## Proteome of tumor-enriched cellular neighborhoods laser-microdissected from human triple-negative breast cancer [1-204 of 4094]

Archival formalin-fixed, paraffin-embedded triple-negative breast cancer tissue was imaged, and cells were phenotyped and grouped into cellular neighborhoods by their local composition. Regions assigned to a tumor-enriched neighborhood were cut out by laser microdissection as single shapes spanning about a hundred phenotyped cells, then digested and measured by label-free data-independent mass spectrometry. This neighborhood-level sampling trades single-cell resolution for depth and throughput.

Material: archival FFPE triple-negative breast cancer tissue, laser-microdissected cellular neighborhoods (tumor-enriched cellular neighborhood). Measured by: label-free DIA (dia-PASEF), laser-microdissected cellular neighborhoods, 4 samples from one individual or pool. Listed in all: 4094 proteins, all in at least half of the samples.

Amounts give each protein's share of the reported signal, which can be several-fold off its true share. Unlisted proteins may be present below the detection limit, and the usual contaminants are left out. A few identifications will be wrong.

| rank | gene | protein id | name | amount (ppm) |
| --- | --- | --- | --- | --- |
| 1 | KRT19 | P08727 | Keratin, type I cytoskeletal 19 | 76000 |
| 2 | H3-7 | Q5TEC6 | Histone H3-7 | 21000 |
| 3 | H2BC1 | Q96A08 | Histone H2B type 1-A | 15000 |
| 4 | MX1 | P20591 | Interferon-induced GTP-binding protein Mx1 | 10000 |
| 5 | ENO1 | P06733 | Alpha-enolase | 10000 |
| 6 | LDHA | P00338 | L-lactate dehydrogenase A chain | 10000 |
| 7 | H4C1 | P62805 | Histone H4 | 9400 |
| 8 | EEF1A2 | Q05639 | Elongation factor 1-alpha 2 | 8800 |
| 9 | ACTB | P60709 | Actin, cytoplasmic 1 | 8800 |
| 10 | PKM | P14618 | Pyruvate kinase PKM | 8300 |
| 11 | GAPDH | P04406 | Glyceraldehyde-3-phosphate dehydrogenase | 8000 |
| 12 | COL1A1 | P02452 | Collagen alpha-1(I) chain | 7800 |
| 13 | LMNA | P02545 | Prelamin-A/C | 7400 |
| 14 | TRAP1 | Q12931 | Heat shock protein 75 kDa, mitochondrial | 7200 |
| 15 | KRT7 | P08729 | Keratin, type II cytoskeletal 7 | 7100 |
| 16 | YWHAE | P62258 | 14-3-3 protein epsilon | 6900 |
| 17 | S100A6 | P06703 | Protein S100-A6 | 6600 |
| 18 | PRDX1 | Q06830 | Peroxiredoxin-1 | 6400 |
| 19 | KRT8 | P05787 | Keratin, type II cytoskeletal 8 | 6000 |
| 20 | TAGLN2 | P37802 | Transgelin-2 | 5900 |
| 21 | ALDOA | P04075 | Fructose-bisphosphate aldolase A | 5500 |
| 22 | H2BC12/H2BC5/H2BC4/… | O60814 | Histone H2B type 1-K | 5500 |
| 23 | HSP90AB1 | P08238 | Heat shock protein HSP 90-beta | 5300 |
| 24 | HSPA5 | P11021 | Endoplasmic reticulum chaperone BiP | 5000 |
| 25 | VIM | P08670 | Vimentin | 4900 |
| 26 | HSPA8 | P11142 | Heat shock cognate 71 kDa protein | 4500 |
| 27 | GPI | P06744 | Glucose-6-phosphate isomerase | 4300 |
| 28 | H2AC1 | Q96QV6 | Histone H2A type 1-A | 4200 |
| 29 | PGK1 | P00558 | Phosphoglycerate kinase 1 | 3700 |
| 30 | TUBB3 | Q13509 | Tubulin beta-3 chain | 3600 |
| 31 | ATP5F1A | P25705 | ATP synthase F(1) complex subunit alpha, mitochondrial | 3400 |
| 32 | RPS27A | P62979 | Ubiquitin-ribosomal protein eS31 fusion protein | 3300 |
| 33 | CFL1 | P23528 | Cofilin-1 | 3300 |
| 34 | PDIA3 | P30101 | Protein disulfide-isomerase A3 | 3100 |
| 35 | TUBB4B | P68371 | Tubulin beta-4B chain | 3100 |
| 36 | TUBA4A | P68366 | Tubulin alpha-4A chain | 3100 |
| 37 | COL1A2 | P08123 | Collagen alpha-2(I) chain | 3000 |
| 38 | H2AC11/H2AC12/H2AC14/… | P0C0S8 | Histone H2A type 1 | 2900 |
| 39 | HLA-C | P10321 | HLA class I histocompatibility antigen, C alpha chain | 2900 |
| 40 | HSP90AA1 | P07900 | Heat shock protein HSP 90-alpha | 2900 |
| 41 | CRABP2 | P29373 | Cellular retinoic acid-binding protein 2 | 2800 |
| 42 | S100A4 | P26447 | Protein S100-A4 | 2800 |
| 43 | TPM4 | P67936 | Tropomyosin alpha-4 chain | 2700 |
| 44 | TUBB | P07437 | Tubulin beta chain | 2700 |
| 45 | ANXA2 | P07355 | Annexin A2 | 2600 |
| 46 | YWHAZ | P63104 | 14-3-3 protein zeta/delta | 2600 |
| 47 | YWHAQ | P27348 | 14-3-3 protein theta | 2600 |
| 48 | PPIA | P62937 | Peptidyl-prolyl cis-trans isomerase A | 2500 |
| 49 | HSPA6 | P17066 | Heat shock 70 kDa protein 6 | 2400 |
| 50 | MDH2 | P40926 | Malate dehydrogenase, mitochondrial | 2400 |
| 51 | CYP1B1 | Q16678 | Cytochrome P450 1B1 | 2300 |
| 52 | EIF4A1 | P60842 | Eukaryotic initiation factor 4A-I | 2300 |
| 53 | ABCB6 | Q9NP58 | ATP-binding cassette sub-family B member 6 | 2200 |
| 54 | HLA-B | P01889 | HLA class I histocompatibility antigen, B alpha chain | 2200 |
| 55 | PRDX2 | P32119 | Peroxiredoxin-2 | 2200 |
| 56 | TPM3 | P06753 | Tropomyosin alpha-3 chain | 2100 |
| 57 | TUBB6 | Q9BUF5 | Tubulin beta-6 chain | 2100 |
| 58 | HSP90B1 | P14625 | Endoplasmin | 2100 |
| 59 | FGA | P02671 | Fibrinogen alpha chain | 2100 |
| 60 | H3C1/H3-3A/H3C15 | P68431 | Histone H3.1 | 2000 |
| 61 | PRDX6 | P30041 | Peroxiredoxin-6 | 2000 |
| 62 | ATP5F1B | P06576 | ATP synthase F(1) complex subunit beta, mitochondrial | 2000 |
| 63 | PHGDH | O43175 | D-3-phosphoglycerate dehydrogenase | 1900 |
| 64 | FGB | P02675 | Fibrinogen beta chain | 1900 |
| 65 | HSPA9 | P38646 | Stress-70 protein, mitochondrial | 1900 |
| 66 | TUBB8 | Q3ZCM7 | Tubulin beta-8 chain | 1900 |
| 67 | RPS9 | P46781 | Small ribosomal subunit protein uS4 | 1900 |
| 68 | IDH1 | O75874 | Isocitrate dehydrogenase [NADP] cytoplasmic | 1900 |
| 69 | EEF2 | P13639 | Elongation factor 2 | 1800 |
| 70 | H1-4 | P10412 | Histone H1.4 | 1800 |
| 71 | ANXA5 | P08758 | Annexin A5 | 1800 |
| 72 | PFN1 | P07737 | Profilin-1 | 1800 |
| 73 | NCL | P19338 | Nucleolin | 1800 |
| 74 | MSN | P26038 | Moesin | 1700 |
| 75 | SFPQ | P23246 | Splicing factor, proline- and glutamine-rich | 1700 |
| 76 | PDIA6 | Q15084 | Protein disulfide-isomerase A6 | 1700 |
| 77 | HNRNPA2B1 | P22626 | Heterogeneous nuclear ribonucleoproteins A2/B1 | 1700 |
| 78 | SLC25A5 | P05141 | ADP/ATP translocase 2 | 1700 |
| 79 | LDHB | P07195 | L-lactate dehydrogenase B chain | 1700 |
| 80 | IGHG2 | P01859 | Immunoglobulin heavy constant gamma 2 | 1600 |
| 81 | ANXA1 | P04083 | Annexin A1 | 1600 |
| 82 | H1-1 | Q02539 | Histone H1.1 | 1600 |
| 83 | COL6A3 | P12111 | Collagen alpha-3(VI) chain | 1600 |
| 84 | HSPE1 | P61604 | 10 kDa heat shock protein, mitochondrial | 1600 |
| 85 | HLA-A | P04439 | HLA class I histocompatibility antigen, A alpha chain | 1600 |
| 86 | TKT | P29401 | Transketolase | 1600 |
| 87 | RPSA | P08865 | Small ribosomal subunit protein uS2 | 1500 |
| 88 | RPL13 | P26373 | Large ribosomal subunit protein eL13 | 1500 |
| 89 | HSPD1 | P10809 | 60 kDa heat shock protein, mitochondrial | 1500 |
| 90 | PPIB | P23284 | Peptidyl-prolyl cis-trans isomerase B | 1500 |
| 91 | P4HB | P07237 | Protein disulfide-isomerase | 1500 |
| 92 | HADHB | P55084 | Trifunctional enzyme subunit beta, mitochondrial | 1500 |
| 93 | SERPINH1 | P50454 | Serpin H1 | 1500 |
| 94 | TGFBI | Q15582 | Transforming growth factor-beta-induced protein ig-h3 | 1500 |
| 95 | S100A11 | P31949 | Protein S100-A11 | 1400 |
| 96 | MYH9 | P35579 | Myosin-9 | 1400 |
| 97 | ATP1A1 | P05023 | Sodium/potassium-transporting ATPase subunit alpha-1 | 1400 |
| 98 | TUFM | P49411 | Elongation factor Tu, mitochondrial | 1400 |
| 99 | SSBP1 | Q04837 | Single-stranded DNA-binding protein, mitochondrial | 1400 |
| 100 | TCP1 | P17987 | T-complex protein 1 subunit alpha | 1400 |
| 101 | DDX39B | Q13838 | Spliceosome RNA helicase DDX39B | 1400 |
| 102 | SCGB1D2 | O95969 | Secretoglobin family 1D member 2 | 1300 |
| 103 | PLEC | Q15149 | Plectin | 1300 |
| 104 | COL6A1 | P12109 | Collagen alpha-1(VI) chain | 1300 |
| 105 | LAP3 | P28838 | Cytosol aminopeptidase | 1300 |
| 106 | SLC3A2 | P08195 | Amino acid transporter heavy chain SLC3A2 | 1200 |
| 107 | FN1 | P02751 | Fibronectin | 1200 |
| 108 | NPM1 | P06748 | Nucleophosmin | 1200 |
| 109 | HTATIP2 | Q9BUP3 | Protein HTATIP2 | 1200 |
| 110 | HNRNPU | Q00839 | Heterogeneous nuclear ribonucleoprotein U | 1200 |
| 111 | PFN2 | P35080 | Profilin-2 | 1200 |
| 112 | GSTP1 | P09211 | Glutathione S-transferase P | 1200 |
| 113 | RPL18 | Q07020 | Large ribosomal subunit protein eL18 | 1200 |
| 114 | RPS3 | P23396 | Small ribosomal subunit protein uS3 | 1200 |
| 115 | DSP | P15924 | Desmoplakin | 1200 |
| 116 | HNRNPK | P61978 | Heterogeneous nuclear ribonucleoprotein K | 1200 |
| 117 | MT-CO2 | P00403 | Cytochrome c oxidase subunit 2 | 1200 |
| 118 | TNC | P24821 | Tenascin | 1200 |
| 119 | STAT1 | P42224 | Signal transducer and activator of transcription 1-alpha/beta | 1200 |
| 120 | UBA1 | P22314 | Ubiquitin-like modifier-activating enzyme 1 | 1100 |
| 121 | RPS18 | P62269 | Small ribosomal subunit protein uS13 | 1100 |
| 122 | PTMA | P06454 | Prothymosin alpha | 1100 |
| 123 | HSPA1A/HSPA1B | P0DMV8 | Heat shock 70 kDa protein 1A | 1100 |
| 124 | SELENBP1 | Q13228 | Methanethiol oxidase | 1100 |
| 125 | RPL15 | P61313 | Large ribosomal subunit protein eL15 | 1100 |
| 126 | VCP | P55072 | Transitional endoplasmic reticulum ATPase | 1100 |
| 127 | PFKP | Q01813 | ATP-dependent 6-phosphofructokinase, platelet type | 1100 |
| 128 | LGALS3 | P17931 | Galectin-3 | 1100 |
| 129 | CAPG | P40121 | Macrophage-capping protein | 1100 |
| 130 | CCT8 | P50990 | T-complex protein 1 subunit theta | 1100 |
| 131 | HNRNPC | P07910 | Heterogeneous nuclear ribonucleoproteins C1/C2 | 1100 |
| 132 | SLC7A5 | Q01650 | Large neutral amino acids transporter small subunit 1 | 1100 |
| 133 | RPS13 | P62277 | Small ribosomal subunit protein uS15 | 1100 |
| 134 | CCT3 | P49368 | T-complex protein 1 subunit gamma | 1100 |
| 135 | COL6A2 | P12110 | Collagen alpha-2(VI) chain | 1100 |
| 136 | PCBP1 | Q15365 | Poly(rC)-binding protein 1 | 1100 |
| 137 | PSME1 | Q06323 | Proteasome activator complex subunit 1 | 1000 |
| 138 | GDI2 | P50395 | Rab GDP dissociation inhibitor beta | 1000 |
| 139 | EZR | P15311 | Ezrin | 1000 |
| 140 | FGG | P02679 | Fibrinogen gamma chain | 1000 |
| 141 | MACROH2A1 | O75367 | Core histone macro-H2A.1 | 1000 |
| 142 | HSPA1L | P34931 | Heat shock 70 kDa protein 1-like | 1000 |
| 143 | RPS2 | P15880 | Small ribosomal subunit protein uS5 | 1000 |
| 144 | YWHAG | P61981 | 14-3-3 protein gamma | 990 |
| 145 | IQGAP1 | P46940 | Ras GTPase-activating-like protein IQGAP1 | 990 |
| 146 | ARF4 | P18085 | ADP-ribosylation factor 4 | 990 |
| 147 | NNMT | P40261 | Nicotinamide N-methyltransferase | 980 |
| 148 | MYL6 | P60660 | Myosin light polypeptide 6 | 980 |
| 149 | EEF1G | P26641 | Elongation factor 1-gamma | 970 |
| 150 | RPL27A | P46776 | Large ribosomal subunit protein uL15 | 970 |
| 151 | CNDP2 | Q96KP4 | Cytosolic non-specific dipeptidase | 970 |
| 152 | SND1 | Q7KZF4 | Staphylococcal nuclease domain-containing protein 1 | 960 |
| 153 | KRT18 | P05783 | Keratin, type I cytoskeletal 18 | 960 |
| 154 | RACK1 | P63244 | Small ribosomal subunit protein RACK1 | 950 |
| 155 | ARPC4 | P59998 | Actin-related protein 2/3 complex subunit 4 | 940 |
| 156 | IFIT1 | P09914 | Antiviral innate immune response effector IFIT1 | 940 |
| 157 | H2BC20P/H2BC19P | Q6DN03 | Putative histone H2B type 2-C | 930 |
| 158 | TF | P02787 | Serotransferrin | 930 |
| 159 | HNRNPD | Q14103 | Heterogeneous nuclear ribonucleoprotein D0 | 930 |
| 160 | SNRPD3 | P62318 | Small nuclear ribonucleoprotein Sm D3 | 930 |
| 161 | VDAC2 | P45880 | Non-selective voltage-gated ion channel VDAC2 | 920 |
| 162 | NDRG1 | Q92597 | Protein NDRG1 | 910 |
| 163 | IFIT3 | O14879 | Interferon-induced protein with tetratricopeptide repeats 3 | 910 |
| 164 | EEF1D | P29692 | Elongation factor 1-delta | 900 |
| 165 | PDIA4 | P13667 | Protein disulfide-isomerase A4 | 900 |
| 166 | PHB1 | P35232 | Prohibitin 1 | 900 |
| 167 | CTSD | P07339 | Cathepsin D | 900 |
| 168 | RPS4X | P62701 | Small ribosomal subunit protein eS4, X isoform | 890 |
| 169 | AK2 | P54819 | Adenylate kinase 2, mitochondrial | 890 |
| 170 | DLST | P36957 | Dihydrolipoyllysine-residue succinyltransferase component of 2-oxoglutarate dehydrogenase complex, mitochondrial | 880 |
| 171 | CANX | P27824 | Calnexin | 880 |
| 172 | BSG | P35613 | Basigin | 880 |
| 173 | TPI1 | P60174 | Triosephosphate isomerase | 880 |
| 174 | RPS25 | P62851 | Small ribosomal subunit protein eS25 | 880 |
| 175 | PGM1 | P36871 | Phosphoglucomutase-1 | 870 |
| 176 | HNRNPR | O43390 | Heterogeneous nuclear ribonucleoprotein R | 870 |
| 177 | RPL6 | Q02878 | Large ribosomal subunit protein eL6 | 870 |
| 178 | CYCS | P99999 | Cytochrome c | 870 |
| 179 | RPL12 | P30050 | Large ribosomal subunit protein uL11 | 860 |
| 180 | RPL10A | P62906 | Large ribosomal subunit protein uL1 | 860 |
| 181 | RPL31 | P62899 | Large ribosomal subunit protein eL31 | 860 |
| 182 | ARPC3 | O15145 | Actin-related protein 2/3 complex subunit 3 | 860 |
| 183 | RPS5 | P46782 | Small ribosomal subunit protein uS7 | 850 |
| 184 | CLIC1 | O00299 | Chloride intracellular channel protein 1 | 840 |
| 185 | HNRNPM | P52272 | Heterogeneous nuclear ribonucleoprotein M | 840 |
| 186 | DHX9 | Q08211 | ATP-dependent RNA helicase A | 830 |
| 187 | RPS14 | P62263 | Small ribosomal subunit protein uS11 | 830 |
| 188 | RPS16 | P62249 | Small ribosomal subunit protein uS9 | 830 |
| 189 | RAB1A | P62820 | Ras-related protein Rab-1A | 830 |
| 190 | SNRPB | P14678 | Small nuclear ribonucleoprotein-associated proteins B and B' | 830 |
| 191 | ATP5PO | P48047 | ATP synthase peripheral stalk subunit OSCP, mitochondrial | 820 |
| 192 | ISG15 | P05161 | Ubiquitin-like protein ISG15 | 820 |
| 193 | IGHG1 | P01857 | Immunoglobulin heavy constant gamma 1 | 820 |
| 194 | NME1 | P15531 | Nucleoside diphosphate kinase A | 810 |
| 195 | CKAP4 | Q07065 | Cytoskeleton-associated protein 4 | 800 |
| 196 | ECH1 | Q13011 | Delta(3,5)-Delta(2,4)-dienoyl-CoA isomerase, mitochondrial | 800 |
| 197 | SHMT2 | P34897 | Serine hydroxymethyltransferase, mitochondrial | 800 |
| 198 | SLC25A3 | Q00325 | Solute carrier family 25 member 3 | 780 |
| 199 | RPL23A | P62750 | Large ribosomal subunit protein uL23 | 780 |
| 200 | HNRNPH1 | P31943 | Heterogeneous nuclear ribonucleoprotein H | 780 |
| 201 | EIF4A3 | P38919 | Eukaryotic initiation factor 4A-III | 770 |
| 202 | YWHAB | P31946 | 14-3-3 protein beta/alpha | 760 |
| 203 | MDH1 | P40925 | Malate dehydrogenase, cytoplasmic | 760 |
| 204 | FLNA | P21333 | Filamin-A | 750 |

Epithelial keratins KRT19, KRT7 and KRT8 rank high, in line with carcinoma cells, alongside abundant glycolytic enzymes such as ENO1, LDHA, PKM and GAPDH. The interferon-induced GTPase MX1 is unusually prominent for a tumor proteome. Type I collagen shows that stroma is captured along with the tumor cells. Values are each protein's share of the total measured signal, not absolute amounts, and the four samples are repeats from a single patient's tumor.